# CASP1, Caspase-1 in Homo sapiens (entries 1 to 211 of 423)

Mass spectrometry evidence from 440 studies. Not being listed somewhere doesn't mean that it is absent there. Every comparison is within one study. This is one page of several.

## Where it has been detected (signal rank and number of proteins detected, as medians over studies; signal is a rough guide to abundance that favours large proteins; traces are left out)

  monocytes  #270 of 2900 (4 studies, 230 to 620)
  monocytes (Homo sapiens with Zika virus)  #270 of 2800 (1 study)
  intermediate monocytes  #320 of 4100 (1 study)
  jejunal mucosa  #530 of 6400 (1 study)
  JJN-3 cells  #650 of 8400 (1 study)
  iPSC-derived microglia  #510 of 4800 (4 studies, 410 to 760)
  THP-1 cells (Homo sapiens with Mycobacterium marinum)  #430 of 3100 (1 study)
  ileum  #470 of 3500 (1 study)
  memory T cells  #690 of 5500 (1 study)
  THP-1 macrophages (Homo sapiens with Vaccinia virus)  #800 of 7200 (1 study)
  leukemic stem/progenitor cells  #840 of 7800 (1 study)
  oral squamous cell carcinoma  #680 of 4600 (1 study)
  microglia  #900 of 7200 (1 study)
  skin organoid epidermis  #900 of 7100 (1 study)
  HFFF-TERT fibroblasts (Homo sapiens with human cytomegalovirus)  #820 of 5800 (1 study)
  SK-MEL-28 cells  #900 of 7000 (2 studies, 740 to 1100)
  LP-1 cells  #970 of 8100 (1 study)
  monocyte-derived macrophages  #680 of 3900 (10 studies, middle half 560 to 790)
  CD4+CCR6+ T cells  #810 of 5000 (1 study)
  organotypic epidermis  #970 of 6700 (1 study)
  mobilized peripheral blood CD34+ cells  #1100 of 8300 (1 study)
  iPSC-derived macrophages  #820 of 4500 (4 studies, 500 to 1300)
  KG-1a cells  #980 of 6000 (1 study)
  macrophages  #790 of 3600 (2 studies, 750 to 830)
  melanoma  #1100 of 7300 (3 studies, 1100 to 2100)
  Mono-Mac-6 cells  #1000 of 6000 (1 study)
  AML blasts  #1000 of 5800 (2 studies, 940 to 1100)
  blood neutrophils  #840 of 4000 (7 studies, 600 to 1400)
  esophageal epithelium  #680 of 2500 (1 study)
  jejunal enterocytes  #1100 of 6200 (1 study)
  pericytes (Homo sapiens with Severe acute respiratory syndrome coronavirus 2)  #1100 of 6500 (1 study)
  tumor interstitial fluid  #650 of 2200 (1 study)
  pleura  #1000 of 5500 (1 study)
  naive T cells  #1000 of 5400 (1 study)
  terminal ileum  #560 of 1500 (1 study)
  small intestine epithelium  #430 of 890 (1 study)
  OKF6/TERT1 cells  #930 of 4100 (1 study)
  tear fluid  #790 of 3000 (5 studies, 520 to 1100)
  CD34+ hematopoietic stem/progenitor cells  #1200 of 7000 (1 study)
  JeKo-1 cells  #1100 of 5500 (1 study)
  circulating osteoprogenitor cells  #810 of 2900 (1 study)
  pericytes (Homo sapiens with Human immunodeficiency virus 1 with Severe acute respiratory syndrome coronavirus 2)  #1200 of 6500 (1 study)
  ocular surface  #610 of 1600 (1 study)
  sputum  #780 of 2600 (1 study)
  MM6 cells  #1200 of 5900 (1 study)
  CD3+ T cells  #860 of 3100 (1 study)
  CD8+ T cell clones  #830 of 2800 (1 study)
  SUM159PT cells  #1200 of 5600 (5 studies, 620 to 2400)
  gingival crevicular fluid (Homo sapiens with microbial community)  #780 of 2500 (1 study)
  peripheral blood mononuclear cells  #1200 of 5900 (5 studies, 650 to 1800)
  OCI-AML2 cells  #1200 of 5200 (2 studies, 1100 to 1300)
  distal colon  #640 of 1600 (1 study)
  neutrophils  #900 of 3100 (4 studies, 850 to 940)
  proximal colon  #640 of 1600 (1 study)
  pancreatic tumor  #1400 of 7600 (3 studies, 1400 to 2000)
  regulatory T cells  #920 of 3100 (1 study)
  ileal surface epithelium  #540 of 1100 (1 study)
  urothelial cells (Homo sapiens with BK polyomavirus)  #1500 of 7500 (1 study)
  BxPC-3 cells  #990 of 3400 (2 studies, 980 to 990)
  HCA2 fibroblasts  #760 of 2000 (1 study)
  cholangiocytes  #1500 of 7500 (1 study)
  kidney cortex  #540 of 960 (1 study)
  urothelial cells  #1500 of 7500 (1 study)
  OCI-AML3 cells  #1200 of 4300 (3 studies, 1200 to 1500)
  THP-1 macrophages  #1300 of 5200 (8 studies, middle half 1200 to 1500)
  lung tumor  #1400 of 5700 (4 studies, 1200 to 1700)
  T cells  #1100 of 3900 (6 studies, 950 to 2400)
  cultured breast cell line  #1500 of 6900 (1 study)
  MRC-5 cells  #1400 of 5900 (1 study)
  bone marrow plasma cells  #1300 of 4900 (2 studies, 1000 to 1500)
  bronchoalveolar lavage fluid  #1000 of 3200 (2 studies, 1000 to 1100)
  endometrial stromal cells  #660 of 1300 (1 study)
  SIG-M5 cells  #1400 of 5800 (1 study)
  lymphoma cell lines  #1800 of 9100 (1 study)
  OPM-2 cells  #1700 of 8100 (1 study)
  duodenum  #720 of 1500 (1 study)
  nasal secretions  #700 of 1400 (1 study)
  bone marrow leukemic blasts  #890 of 2200 (1 study)
  conventional CD4+ T cells  #1000 of 3000 (1 study)
  MRC-5 cells (Homo sapiens with Simian adenovirus Y25 with Severe acute respiratory syndrome coronavirus 2)  #1500 of 5900 (1 study)
  peripheral blood leukocytes  #1200 of 4100 (1 study)
  peripheral blood leukemia cells  #1400 of 5600 (3 studies, 1300 to 1800)
  colorectal tumor  #1200 of 4000 (5 studies, 1200 to 2900)
  PL-21 cells  #1500 of 5700 (1 study)
  CD4+ T cells  #1400 of 5300 (2 studies, 1300 to 1600)
  THP-1 cells  #1400 of 4800 (17 studies, middle half 1200 to 1500)
  pericytes  #1600 of 6500 (1 study)
  gastric tumor tissue  #770 of 1500 (1 study)
  pancreatic duct-like organoids  #1200 of 3900 (1 study)
  epidermis  #990 of 2400 (2 studies, 780 to 1200)
  head and neck squamous cell carcinoma tumor  #1900 of 9200 (1 study)
  CD8+ CAR-T cells  #1600 of 6400 (1 study)
  colon mucosa  #1200 of 3700 (4 studies, 1100 to 1500)
  esophagus  #1400 of 4600 (4 studies, 190 to 2000)
  cancer-associated fibroblasts  #1700 of 6700 (2 studies, 1100 to 2200)
  A2780 cells  #1400 of 4900 (3 studies, 1000 to 2500)
  colon  #1400 of 4400 (6 studies, 500 to 1900)
  KGN cells  #1300 of 4100 (3 studies, 1100 to 2300)
  saliva (microbial community with Homo sapiens)  #770 of 1400 (1 study)
  SCaBER cells  #1500 of 5400 (1 study)
  nasal mucosa  #1300 of 4000 (1 study)
  MM.1S cells  #1600 of 5600 (8 studies, middle half 1200 to 2100)
  AML cells  #1600 of 5800 (4 studies, 1200 to 2000)
  colorectal adenoma  #1600 of 5200 (2 studies, 1400 to 1800)
  mature monocyte-derived dendritic cells (Homo sapiens with human herpesvirus 1)  #1300 of 3800 (1 study)
  lung  #1400 of 4000 (8 studies, middle half 1300 to 1500)
  MOLM-13 cells  #1700 of 5800 (3 studies, 1600 to 2800)
  H292 cells  #900 of 1700 (1 study)
  white blood cells  #1000 of 2100 (2 studies, 330 to 1700)
  cervical squamous cell carcinoma cells  #1800 of 6300 (1 study)
  ascending colon  #1100 of 2300 (1 study)
  activated CD4+ T cells  #1300 of 3400 (1 study)
  metastatic tumor  #1000 of 2100 (1 study)
  K029A cells  #1800 of 6600 (1 study)
  breast tumor  #1500 of 4500 (4 studies, 1300 to 2200)
  MCF10A cells  #1800 of 6300 (7 studies, 1500 to 3700)
  skin  #1400 of 3700 (7 studies, 810 to 1700)
  gastric tumor tissue immune cells  #930 of 1600 (1 study)
  induced regulatory T cells  #1400 of 3500 (1 study)
  peripheral blood AML blasts  #1800 of 5500 (1 study)
  THP-1 cells (Homo sapiens with Semliki Forest virus)  #1700 of 4900 (1 study)
  MDA-MB-468 cells  #2100 of 8200 (2 studies, 1900 to 2400)
  colon goblet cells  #2000 of 6800 (1 study)
  CD4+ CAR-T cells  #1700 of 5100 (1 study)
  pelvis  #1800 of 5400 (1 study)
  Burkitt lymphoma tumor  #1700 of 4900 (1 study)
  BJ-5ta cells  #2000 of 6400 (1 study)
  EOL-1 cells  #1900 of 5900 (1 study)
  epidermis of skin equivalent  #1500 of 3700 (1 study)
  NCI-H292 cells  #1100 of 2000 (1 study)
  mature monocyte-derived dendritic cells  #1500 of 3800 (1 study)
  LN-18 cells  #1200 of 2300 (1 study)
  aortic valve  #1600 of 3800 (1 study)
  DKFZ-BT66 cells  #1900 of 5700 (1 study)
  ML-2 cells  #1900 of 5800 (1 study)
  mature monocyte-derived dendritic cells (Homo sapiens with human herpesvirus 2)  #1600 of 3800 (1 study)
  N/TERT keratinocytes  #1700 of 4700 (1 study)
  acute myeloid leukemia cells  #1700 of 4300 (1 study)
  monocyte-derived mature dendritic cells (Homo sapiens with Human alphaherpesvirus 1)  #1600 of 3900 (1 study)
  bronchial epithelial cells  #1700 of 4600 (2 studies, 1300 to 2100)
  choroid plexus organoids  #2000 of 6300 (1 study)
  MV4-11 cells  #2000 of 6300 (6 studies, 1400 to 3000)
  HBEC3-KT cells  #1800 of 4600 (1 study)
  CD8+ T cells  #1300 of 2600 (3 studies, 1200 to 1500)
  dermis  #1300 of 2500 (2 studies, 690 to 1900)
  LX-2 cells  #2200 of 7300 (2 studies, 1800 to 2700)
  spleen  #1500 of 3200 (1 study)
  tonsil  #1900 of 5000 (1 study)
  monocyte-derived mature dendritic cells  #1600 of 3900 (1 study)
  colon submucosa/wall  #1500 of 3000 (1 study)
  vertebra  #2000 of 5700 (1 study)
  NB4 cells  #1900 of 4900 (2 studies, 780 to 3000)
  IMR-90 cells  #2300 of 7500 (1 study)
  breast  #2000 of 5900 (3 studies, 1800 to 2700)
  KYSE-270 cells  #2400 of 8300 (1 study)
  OCI-AML5 cells  #2100 of 5900 (1 study)
  pancreatic stroma  #2000 of 5300 (1 study)
  monocyte-derived mature dendritic cells (Homo sapiens with Human alphaherpesvirus 2)  #1700 of 3900 (1 study)
  ovarian tumor  #2300 of 7300 (3 studies, 2200 to 2800)
  skull bone marrow  #1800 of 4300 (1 study)
  vertebra bone marrow  #2100 of 5400 (1 study)
  KMS-34 cells  #1900 of 4700 (1 study)
  U937 cells  #2200 of 5800 (5 studies, 1300 to 2900)
  uterine fluid  #1400 of 2400 (1 study)
  synovial membrane  #2400 of 7000 (1 study)
  PNT1A cells  #2100 of 5300 (1 study)
  stratum corneum  #1700 of 3500 (1 study)
  chronic lymphocytic leukemia cells  #1800 of 3800 (3 studies, 1800 to 2000)
  liver metastasis  #2400 of 7000 (1 study)
  bronchial epithelial cells (Homo sapiens with Severe acute respiratory syndrome-related coronavirus)  #2200 of 5400 (1 study)
  intestine  #1400 of 2400 (2 studies)
  mesangial cells  #2400 of 6800 (1 study)
  pelvis bone marrow  #2200 of 5500 (1 study)
  rectal cancer  #1900 of 4000 (1 study)
  bronchial epithelial cells (Homo sapiens with Severe acute respiratory syndrome coronavirus 2)  #2200 of 5400 (1 study)
  iPSC-derived astrocytes (Homo sapiens with JC polyomavirus)  #2600 of 7600 (1 study)
  OECM-1 cells  #2500 of 6700 (1 study)
  HFFF-TERT fibroblasts  #2500 of 6900 (2 studies, 1700 to 3300)
  SEM cells  #2700 of 8100 (1 study)
  WI-38 cells  #1500 of 2500 (1 study)
  keratinocytes  #2000 of 4100 (6 studies, 1500 to 2300)
  dental pulp stem cells  #2000 of 4400 (1 study)
  umbilical vein endothelial cells  #2400 of 5900 (2 studies, 1500 to 3400)
  BEAS-2B cells  #2200 of 5100 (2 studies, 1500 to 3000)
  mesenchymal stem cells  #2500 of 6300 (1 study)
  umbilical cord blood  #1500 of 2200 (1 study)
  cytotrophoblast progenitor cells  #1700 of 2900 (1 study)
  carotid atherosclerotic plaque  #2100 of 4400 (1 study)
  tumor  #2500 of 6200 (1 study)
  U1 cells (Homo sapiens with Human immunodeficiency virus 1)  #2600 of 6400 (1 study)
  skin tumor  #2600 of 6500 (1 study)
  HepaRG cells  #1600 of 2400 (1 study)
  skull  #2200 of 4200 (2 studies, 1900 to 2500)
  tumor-associated macrophages  #2300 of 4700 (2 studies, 770 to 3900)
  HGEK-16 gingival keratinocytes (Homo sapiens with Aggregatibacter aphrophilus)  #2000 of 3300 (1 study)
  CD34+ bone marrow cells  #2200 of 4100 (1 study)
  HaCaT cells  #3200 of 8400 (3 studies, 1900 to 4100)
  HFFF-TERT fibroblasts (Homo sapiens with Vaccinia virus)  #2900 of 6900 (2 studies, 2300 to 3500)
  A431 cells  #3100 of 7900 (1 study)
  subcutaneous adipose tissue  #2400 of 4800 (2 studies, 2200 to 2600)
  KG-1 cells  #2700 of 6000 (1 study)
  thyroid gland  #2200 of 4000 (1 study)
  exocrine pancreas parenchyma  #2700 of 5900 (1 study)
  LS180 cells  #3700 of 11000 (1 study)
  meninges  #2000 of 3100 (1 study)
  EA.hy926 cells  #3200 of 7900 (2 studies, 2400 to 3900)
  pancreas  #2800 of 6200 (3 studies, 2000 to 3900)
  kidney endothelial cells  #3300 of 8500 (1 study)
  H4 cells  #2600 of 5100 (1 study)
  liver  #2500 of 4900 (13 studies, middle half 2400 to 2800)
  HGEK-16 gingival keratinocytes (Homo sapiens with Aggregatibacter aphrophilus with Aggregatibacter actinomycetemcomitans)  #2100 of 3300 (1 study)